== Sus scrofa CYGB – Cytoglobin [F1RWP3] ==

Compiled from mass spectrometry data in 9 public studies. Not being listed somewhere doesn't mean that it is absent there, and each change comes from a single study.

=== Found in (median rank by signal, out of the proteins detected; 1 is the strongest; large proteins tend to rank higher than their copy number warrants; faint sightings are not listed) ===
* distal colon	rank 1200 of 3200 (1 study)
* right atrium	rank 1700 of 5200 (1 study)
* right ventricle	rank 1800 of 5000 (1 study)
* left atrium	rank 1800 of 5200 (1 study)
* heart left ventricle	rank 1700 of 3500 (1 study)
* left ventricle	rank 2100 of 5000 (1 study)
* cecum	rank 1800 of 3500 (1 study)
* proximal colon	rank 2100 of 3500 (1 study)
* cerebral cortex	rank 2400 of 4600 (1 study)
* stomach pylorus	rank 2000 of 3000 (1 study)
* lung	rank 3000 of 6100 (1 study)
* caudate nucleus	rank 3300 of 5100 (1 study)
* pituitary gland	rank 3700 of 6400 (1 study)
* pancreas	rank 4200 of 6900 (1 study)
* liver	rank 3800 of 5600 (1 study)

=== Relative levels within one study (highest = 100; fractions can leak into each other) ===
* distal colon 100, proximal colon 94, jejunum 55

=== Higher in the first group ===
* Duchenne muscular dystrophy model (DMD exon 52 deletion) vs wild type [skeletal muscle (tibialis cranialis) of 3.5-month-old pigs]: 1.7x (n=3)

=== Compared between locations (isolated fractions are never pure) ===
* jejunum vs proximal colon [gastrointestinal mucus of adult pig]: 1.6x lower (n=3)